## Proteome of Lgr5-low crypt cells sorted from old ad libitum-fed mice (rows 1–234 of 4685)

Crypt epithelial cells from old mice carrying an Lgr5 reporter were sorted by flow cytometry. The cells with low reporter expression were collected. These are mainly early progenitors just above the Lgr5-high stem cells. Their proteins were measured by label-free data-independent mass spectrometry.

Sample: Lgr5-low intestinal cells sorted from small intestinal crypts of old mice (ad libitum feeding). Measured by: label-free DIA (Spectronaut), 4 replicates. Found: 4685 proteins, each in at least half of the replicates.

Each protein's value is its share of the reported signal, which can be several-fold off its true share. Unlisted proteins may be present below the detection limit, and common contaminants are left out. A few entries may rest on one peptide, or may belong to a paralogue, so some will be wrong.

| rank | gene name | protein | share (ppm) |
| --- | --- | --- | --- |
| 1 | H4c1 | Histone H4 | 50000 |
| 2 | H2bc7/H2bc14/H2bc3/… | Histone H2B type 1-F/J/L | 38000 |
| 3 | H2ac25/Hist1h2af/H2ac12/… | Histone H2A type 3 | 35000 |
| 4 | Agr2 | Anterior gradient protein 2 homolog | 12000 |
| 5 | Actb | Actin, cytoplasmic 1 | 10000 |
| 6 | Krt8 | Keratin, type II cytoskeletal 8 | 7300 |
| 7 | Oat | Ornithine aminotransferase, mitochondrial | 7100 |
| 8 | Atp5f1a | ATP synthase F(1) complex subunit alpha, mitochondrial | 7000 |
| 9 | Krt19 | Keratin, type I cytoskeletal 19 | 6900 |
| 10 | Lgals2 | Galectin-2 | 6600 |
| 11 | H1-5 | Histone H1.5 | 6400 |
| 12 | Hsp90ab1 | Heat shock protein HSP 90-beta | 6100 |
| 13 | Slc25a5 | ADP/ATP translocase 2 | 5900 |
| 14 | Atp5f1b | ATP synthase F(1) complex catalytic subunit beta, mitochondrial | 5300 |
| 15 | Hspa8 | Heat shock cognate 71 kDa protein | 5000 |
| 16 | Hnrnpa2b1 | Heterogeneous nuclear ribonucleoproteins A2/B1 | 5000 |
| 17 | H1-4 | Histone H1.4 | 4900 |
| 18 | H1-2 | Histone H1.2 | 4800 |
| 19 | H3c1 | Histone H3.1 | 4600 |
| 20 | Eef1a1 | Elongation factor 1-alpha 1 | 4300 |
| 21 | Lyz1 | Lysozyme C-1 | 4300 |
| 22 | Calm1 | Calmodulin | 4200 |
| 23 | Prdx1 | Peroxiredoxin-1 | 4200 |
| 24 | Ldha | L-lactate dehydrogenase A chain | 4200 |
| 25 | Tuba1a | Tubulin alpha-1A chain | 4000 |
| 26 | Itln1 | Intelectin-1a | 4000 |
| 27 | H1-3 | Histone H1.3 | 3600 |
| 28 | Eef2 | Elongation factor 2 | 3500 |
| 29 | Actg1 | Actin, cytoplasmic 2 | 3400 |
| 30 | Mdh2 | Malate dehydrogenase, mitochondrial | 3400 |
| 31 | Gapdh | Glyceraldehyde-3-phosphate dehydrogenase | 3400 |
| 32 | Lgals4 | Galectin-4 | 3200 |
| 33 | Calr | Calreticulin | 3100 |
| 34 | Ran | GTP-binding nuclear protein Ran | 3000 |
| 35 | Hspe1 | 10 kDa heat shock protein, mitochondrial | 3000 |
| 36 | Atp1a1 | Sodium/potassium-transporting ATPase subunit alpha-1 | 2900 |
| 37 | Tubb4b | Tubulin beta-4B chain | 2900 |
| 38 | Aldh1b1 | Aldehyde dehydrogenase X, mitochondrial | 2800 |
| 39 | Hsp90b1 | Endoplasmin | 2700 |
| 40 | Mdh1 | Malate dehydrogenase, cytoplasmic | 2700 |
| 41 | Ywhab | 14-3-3 protein beta/alpha | 2600 |
| 42 | Rps25 | Small ribosomal subunit protein eS25 | 2600 |
| 43 | Tkt | Transketolase | 2500 |
| 44 | Cps1 | Carbamoyl-phosphate synthase [ammonia], mitochondrial | 2400 |
| 45 | Krt18 | Keratin, type I cytoskeletal 18 | 2400 |
| 46 | Rps18 | Small ribosomal subunit protein uS13 | 2400 |
| 47 | Ywhaz | 14-3-3 protein zeta/delta | 2400 |
| 48 | Pdia3 | Protein disulfide-isomerase A3 | 2400 |
| 49 | Ppia | Peptidyl-prolyl cis-trans isomerase A | 2400 |
| 50 | P4hb | Protein disulfide-isomerase | 2300 |
| 51 | Pfn1 | Profilin-1 | 2200 |
| 52 | Eppk1 | Epiplakin | 2200 |
| 53 | Rpl27 | Large ribosomal subunit protein eL27 | 2200 |
| 54 | H1-1 | Histone H1.1 | 2200 |
| 55 | Lrrfip2 | Leucine-rich repeat flightless-interacting protein 2 | 2100 |
| 56 | Rps3a | Small ribosomal subunit protein eS1 | 2100 |
| 57 | Mtco2 | Cytochrome c oxidase subunit 2 | 2100 |
| 58 | Rpsa | Small ribosomal subunit protein uS2 | 2000 |
| 59 | Rps7 | Small ribosomal subunit protein eS7 | 2000 |
| 60 | Cfl1 | Cofilin-1 | 2000 |
| 61 | Atp1b1 | Sodium/potassium-transporting ATPase subunit beta-1 | 2000 |
| 62 | Rpl14 | Large ribosomal subunit protein eL14 | 2000 |
| 63 | Hnrnpu | Heterogeneous nuclear ribonucleoprotein U | 2000 |
| 64 | Hspa5 | Endoplasmic reticulum chaperone BiP | 1900 |
| 65 | Slc25a3 | Solute carrier family 25 member 3 | 1900 |
| 66 | Cox6c | Cytochrome c oxidase subunit 6C | 1900 |
| 67 | Rps9 | Small ribosomal subunit protein uS4 | 1900 |
| 68 | Anxa4 | Annexin A4 | 1800 |
| 69 | Hnrnpk | Heterogeneous nuclear ribonucleoprotein K | 1800 |
| 70 | Ncl | Nucleolin | 1800 |
| 71 | Yeats2 | YEATS domain-containing protein 2 | 1800 |
| 72 | Pkm | Pyruvate kinase PKM | 1800 |
| 73 | Cox4i1 | Cytochrome c oxidase subunit 4 isoform 1, mitochondrial | 1800 |
| 74 | Eprs1 | Bifunctional glutamate/proline--tRNA ligase | 1700 |
| 75 | Gsto1 | Glutathione S-transferase omega-1 | 1700 |
| 76 | Zg16 | Zymogen granule membrane protein 16 | 1700 |
| 77 | Rps13 | Small ribosomal subunit protein uS15 | 1700 |
| 78 | Rps19 | Small ribosomal subunit protein eS19 | 1700 |
| 79 | Rps14 | Small ribosomal subunit protein uS11 | 1700 |
| 80 | Slain1 | SLAIN motif-containing protein 1 | 1700 |
| 81 | Rps15a | Small ribosomal subunit protein uS8 | 1700 |
| 82 | Rps16 | Small ribosomal subunit protein uS9 | 1700 |
| 83 | Eif4a1 | Eukaryotic initiation factor 4A-I | 1600 |
| 84 | Aldob | Fructose-bisphosphate aldolase B | 1600 |
| 85 | Rps3 | Small ribosomal subunit protein uS3 | 1600 |
| 86 | Rpl27a | Large ribosomal subunit protein uL15 | 1600 |
| 87 | Rps27a | Ubiquitin-ribosomal protein eS31 fusion protein | 1600 |
| 88 | Hadh | Hydroxyacyl-coenzyme A dehydrogenase, mitochondrial | 1500 |
| 89 | Rpl8 | Large ribosomal subunit protein uL2 | 1500 |
| 90 | Rpl31 | Large ribosomal subunit protein eL31 | 1500 |
| 91 | Rack1 | Small ribosomal subunit protein RACK1 | 1500 |
| 92 | Rps26 | Small ribosomal subunit protein eS26 | 1500 |
| 93 | Bbs4 | BBSome complex member BBS4 | 1500 |
| 94 | Hsp90aa1 | Heat shock protein HSP 90-alpha | 1400 |
| 95 | Rps2 | Small ribosomal subunit protein uS5 | 1400 |
| 96 | Hnrnpc | Heterogeneous nuclear ribonucleoproteins C1/C2 | 1400 |
| 97 | Rpl10a | Large ribosomal subunit protein uL1 | 1400 |
| 98 | Ppic | Peptidyl-prolyl cis-trans isomerase C | 1400 |
| 99 | Rpl22 | Large ribosomal subunit protein eL22 | 1400 |
| 100 | Cs | Citrate synthase, mitochondrial | 1400 |
| 101 | Rps4x | Small ribosomal subunit protein eS4 | 1400 |
| 102 | Hspd1 | 60 kDa heat shock protein, mitochondrial | 1400 |
| 103 | Rpl6 | Large ribosomal subunit protein eL6 | 1400 |
| 104 | Rpl11 | Large ribosomal subunit protein uL5 | 1400 |
| 105 | Rpl35 | Large ribosomal subunit protein uL29 | 1300 |
| 106 | Cox5b | Cytochrome c oxidase subunit 5B, mitochondrial | 1300 |
| 107 | Tspan8 | Tetraspanin-8 | 1300 |
| 108 | Prdm16 | Histone-lysine N-methyltransferase PRDM16 | 1300 |
| 109 | Rplp2 | Large ribosomal subunit protein P2 | 1300 |
| 110 | Ndufa4 | Cytochrome c oxidase subunit NDUFA4 | 1300 |
| 111 | Rpl12 | Large ribosomal subunit protein uL11 | 1300 |
| 112 | Vil1 | Villin-1 | 1300 |
| 113 | Rplp0 | Large ribosomal subunit protein uL10 | 1300 |
| 114 | Eef1g | Elongation factor 1-gamma | 1300 |
| 115 | Atp5f1c | ATP synthase F(1) complex subunit gamma, mitochondrial | 1300 |
| 116 | Myl6 | Myosin light polypeptide 6 | 1300 |
| 117 | Rpl23a | Large ribosomal subunit protein uL23 | 1300 |
| 118 | Myl1/Myl3 | Myosin light chain 1/3, skeletal muscle isoform | 1300 |
| 119 | Rpl38 | Large ribosomal subunit protein eL38 | 1300 |
| 120 | Hnrnpa3 | Heterogeneous nuclear ribonucleoprotein A3 | 1300 |
| 121 | Ahcy | Adenosylhomocysteinase | 1200 |
| 122 | Rpl13a | Large ribosomal subunit protein uL13 | 1200 |
| 123 | Prdx2 | Peroxiredoxin-2 | 1200 |
| 124 | Rpl7a | Large ribosomal subunit protein eL8 | 1200 |
| 125 | Prdx4 | Peroxiredoxin-4 | 1200 |
| 126 | Rps11 | Small ribosomal subunit protein uS17 | 1200 |
| 127 | Tubb5 | Tubulin beta-5 chain | 1200 |
| 128 | Ppib | Peptidyl-prolyl cis-trans isomerase B | 1200 |
| 129 | Hnrnpa1 | Heterogeneous nuclear ribonucleoprotein A1 | 1200 |
| 130 | Gip | Gastric inhibitory polypeptide | 1200 |
| 131 | Nme2 | Nucleoside diphosphate kinase B | 1200 |
| 132 | Adh1 | Alcohol dehydrogenase 1 | 1200 |
| 133 | Rpl30 | Large ribosomal subunit protein eL30 | 1200 |
| 134 | Chgb | Secretogranin-1 | 1200 |
| 135 | Gstp1 | Glutathione S-transferase P 1 | 1200 |
| 136 | Rpl7 | Large ribosomal subunit protein uL30 | 1200 |
| 137 | Rpl3 | Large ribosomal subunit protein uL3 | 1100 |
| 138 | Prdx6 | Peroxiredoxin-6 | 1100 |
| 139 | Hspa9 | Stress-70 protein, mitochondrial | 1100 |
| 140 | Hnrnpab | Heterogeneous nuclear ribonucleoprotein A/B | 1100 |
| 141 | Eftud2 | 116 kDa U5 small nuclear ribonucleoprotein component | 1100 |
| 142 | Defa20 | Alpha-defensin 20 | 1100 |
| 143 | Aco2 | Aconitate hydratase, mitochondrial | 1100 |
| 144 | Psme1 | Proteasome activator complex subunit 1 | 1100 |
| 145 | Npm1 | Nucleophosmin | 1100 |
| 146 | Rab6a | Ras-related protein Rab-6A | 1100 |
| 147 | Eno1 | Alpha-enolase | 1100 |
| 148 | Rpl4 | Large ribosomal subunit protein uL4 | 1100 |
| 149 | Rps10 | Small ribosomal subunit protein eS10 | 1100 |
| 150 | Uqcrc2 | Cytochrome b-c1 complex subunit 2, mitochondrial | 1100 |
| 151 | Rpl26 | Large ribosomal subunit protein uL24 | 1100 |
| 152 | Cltc | Clathrin heavy chain 1 | 1100 |
| 153 | Txn | Thioredoxin | 1100 |
| 154 | Cyc1 | Cytochrome c1, heme protein, mitochondrial | 1000 |
| 155 | Pdia6 | Protein disulfide-isomerase A6 | 1000 |
| 156 | Pcbp1 | Poly(rC)-binding protein 1 | 1000 |
| 157 | Ddx17 | Probable ATP-dependent RNA helicase DDX17 | 1000 |
| 158 | Sod1 | Superoxide dismutase [Cu-Zn] | 1000 |
| 159 | Gmds | GDP-mannose 4,6 dehydratase | 1000 |
| 160 | Krt7 | Keratin, type II cytoskeletal 7 | 1000 |
| 161 | Muc2 | Mucin-2 | 1000 |
| 162 | Srsf2 | Serine/arginine-rich splicing factor 2 | 1000 |
| 163 | Rps8 | Small ribosomal subunit protein eS8 | 1000 |
| 164 | Sfpq | Splicing factor, proline- and glutamine-rich | 1000 |
| 165 | Plac8 | Placenta-specific gene 8 protein | 1000 |
| 166 | Mtarc2 | Mitochondrial amidoxime reducing component 2 | 1000 |
| 167 | Etfb | Electron transfer flavoprotein subunit beta | 1000 |
| 168 | Acta2/Actg2 | Actin, aortic smooth muscle | 1000 |
| 169 | Nsf | Vesicle-fusing ATPase | 1000 |
| 170 | Phb1 | Prohibitin 1 | 1000 |
| 171 | Rpl23 | Large ribosomal subunit protein uL14 | 1000 |
| 172 | Defa29 | Alpha-defensin 29 | 1000 |
| 173 | Atp5pd | ATP synthase peripheral stalk subunit d, mitochondrial | 990 |
| 174 | Phb2 | Prohibitin-2 | 980 |
| 175 | Hnrnph1 | Heterogeneous nuclear ribonucleoprotein H | 970 |
| 176 | Ywhae | 14-3-3 protein epsilon | 970 |
| 177 | Taldo1 | Transaldolase | 970 |
| 178 | Atp5po | ATP synthase peripheral stalk subunit OSCP, mitochondrial | 970 |
| 179 | Rpl13 | Large ribosomal subunit protein eL13 | 960 |
| 180 | Cox5a | Cytochrome c oxidase subunit 5A, mitochondrial | 950 |
| 181 | Aldoa | Fructose-bisphosphate aldolase A | 950 |
| 182 | Pa2g4 | Proliferation-associated protein 2G4 | 940 |
| 183 | Lrrc59 | Leucine-rich repeat-containing protein 59 | 940 |
| 184 | Ddx39b | Spliceosome RNA helicase Ddx39b | 940 |
| 185 | Ppa1 | Inorganic pyrophosphatase | 940 |
| 186 | Rps5 | Small ribosomal subunit protein uS7 | 940 |
| 187 | H1-0 | Histone H1.0 | 930 |
| 188 | Pgk1 | Phosphoglycerate kinase 1 | 930 |
| 189 | Hnrnpm | Heterogeneous nuclear ribonucleoprotein M | 920 |
| 190 | Rps6 | Small ribosomal subunit protein eS6 | 910 |
| 191 | Rpl35a | Large ribosomal subunit protein eL33 | 910 |
| 192 | Vdac2 | Non-selective voltage-gated ion channel VDAC2 | 910 |
| 193 | Dstn | Destrin | 910 |
| 194 | Clip1 | CAP-Gly domain-containing linker protein 1 | 910 |
| 195 | Srsf3 | Serine/arginine-rich splicing factor 3 | 900 |
| 196 | Rpl15 | Large ribosomal subunit protein eL15 | 900 |
| 197 | Akr1a1 | Aldo-keto reductase family 1 member A1 | 900 |
| 198 | Hnrnpd | Heterogeneous nuclear ribonucleoprotein D0 | 890 |
| 199 | Rpl28 | Large ribosomal subunit protein eL28 | 890 |
| 200 | Pycard | Apoptosis-associated speck-like protein containing a CARD | 890 |
| 201 | Srsf1 | Serine/arginine-rich splicing factor 1 | 880 |
| 202 | Atp5me | ATP synthase F(0) complex subunit e, mitochondrial | 880 |
| 203 | Rpl17 | Large ribosomal subunit protein uL22 | 880 |
| 204 | Epcam | Epithelial cell adhesion molecule | 880 |
| 205 | Ckmt1 | Creatine kinase U-type, mitochondrial | 880 |
| 206 | Atp5mg | ATP synthase F(0) complex subunit g, mitochondrial | 880 |
| 207 | Hmgb2 | High mobility group protein B2 | 870 |
| 208 | Atp5f1d | ATP synthase F(1) complex subunit delta, mitochondrial | 870 |
| 209 | Psap | Prosaposin | 870 |
| 210 | Arf3/Arf1 | ADP-ribosylation factor 3 | 870 |
| 211 | Sdha | Succinate dehydrogenase [ubiquinone] flavoprotein subunit, mitochondrial | 860 |
| 212 | Ces2c | Acylcarnitine hydrolase | 860 |
| 213 | Rpl18 | Large ribosomal subunit protein eL18 | 860 |
| 214 | Hadhb | Trifunctional enzyme subunit beta, mitochondrial | 850 |
| 215 | Rpl24 | Large ribosomal subunit protein eL24 | 850 |
| 216 | Atp5mf | ATP synthase F(0) complex subunit f, mitochondrial | 840 |
| 217 | Ak2 | Adenylate kinase 2, mitochondrial | 830 |
| 218 | Fus | RNA-binding protein FUS | 830 |
| 219 | Ddost | Dolichyl-diphosphooligosaccharide--protein glycosyltransferase 48 kDa subunit | 820 |
| 220 | Rpl9 | Large ribosomal subunit protein uL6 | 820 |
| 221 | H2az1/H2az2 | Histone H2A.Z | 810 |
| 222 | Psma7 | Proteasome subunit alpha type-7 | 810 |
| 223 | Aldh2 | Aldehyde dehydrogenase, mitochondrial | 810 |
| 224 | Gdi2 | Rab GDP dissociation inhibitor beta | 810 |
| 225 | Rpn2 | Dolichyl-diphosphooligosaccharide--protein glycosyltransferase subunit 2 | 800 |
| 226 | Mocs3 | Adenylyltransferase and sulfurtransferase MOCS3 | 800 |
| 227 | Bclaf1 | Bcl-2-associated transcription factor 1 | 800 |
| 228 | Serpinb1a | Leukocyte elastase inhibitor A | 800 |
| 229 | Syne2 | Nesprin-2 | 790 |
| 230 | Tpi1 | Triosephosphate isomerase | 790 |
| 231 | Pabpc1 | Polyadenylate-binding protein 1 | 780 |
| 232 | Otc | Ornithine transcarbamylase, mitochondrial | 780 |
| 233 | Arf5 | ADP-ribosylation factor 5 | 780 |
| 234 | Idh3a | Isocitrate dehydrogenase [NAD] subunit alpha, mitochondrial | 780 |

Histones, keratins 8, 18 and 19 and anterior gradient protein 2 rank highly. Anterior gradient protein 2, lysozyme and intelectin-1a are goblet and Paneth cell markers, and their high rank suggests the sorted fraction contains many secretory-lineage cells.